# SELENBP1 (Methanethiol oxidase), Bos taurus [Q2KJ32]

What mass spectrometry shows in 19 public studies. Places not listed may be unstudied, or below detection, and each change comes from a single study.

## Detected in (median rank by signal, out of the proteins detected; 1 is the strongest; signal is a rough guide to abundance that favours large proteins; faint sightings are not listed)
- rumen wall — rank 1 of 560 (1 study)
- kidney — rank 4 of 5200 (1 study)
- rumen epithelium — rank 24 of 3000 (1 study)
- liver — rank 24 of 720 (1 study)
- anterior pituitary — rank 63 of 3800 (1 study)
- arcuate nucleus — rank 280 of 4300 (1 study)
- submandibular gland — rank 270 of 3100 (1 study)
- oocytes — rank 190 of 840 (1 study)
- cottage cheese (microbial community with Bos taurus) — rank 180 of 700 (1 study)
- milk (Bos mutus with Bos taurus) — rank 180 of 410 (1 study)
- embryo — rank 380 of 1700 (1 study)
- corpus luteum — rank 390 of 1700 (1 study)
- 4-6 cell embryo — rank 400 of 1600 (1 study)
- testis — rank 760 of 4400 (1 study)
- milk — rank 240 of 410 (1 study)
- sour cream (microbial community with Bos taurus) — rank 250 of 400 (1 study)
- soft palate epithelial cells (Bos taurus with Foot-and-mouth disease virus) — rank 810 of 2400 (1 study)
- 8-12 cell embryo — rank 770 of 1600 (1 study)
- milk somatic cells — rank 840 of 1500 (1 study)
- blastocyst — rank 1100 of 2000 (1 study)
- myoblasts — rank 2000 of 4800 (1 study)
- granulosa cells — rank 2200 of 4100 (1 study)

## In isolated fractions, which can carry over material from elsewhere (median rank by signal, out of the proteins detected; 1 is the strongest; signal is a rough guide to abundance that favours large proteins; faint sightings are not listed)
- milk, extracellular vesicles — rank 110 of 500 (1 study)
- oviduct, decellularized extracellular matrix — rank 370 of 2500 (1 study)

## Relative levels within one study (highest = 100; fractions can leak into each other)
- oviduct decellularized extracellular matrix 100, ovarian medulla decellularized extracellular matrix 42, endometrium decellularized extracellular matrix 40, ovarian cortex decellularized extracellular matrix 36

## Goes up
- conventional differentiation medium vs undifferentiated myoblasts in myoblast medium [primary bovine myoblast lines derived from skeletal muscle and expanded in culture]: 3.7× (n=2)

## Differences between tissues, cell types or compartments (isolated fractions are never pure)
- endometrium vs oviduct [Bos taurus decellularized extracellular matrix]: 2.4× lower (n=10)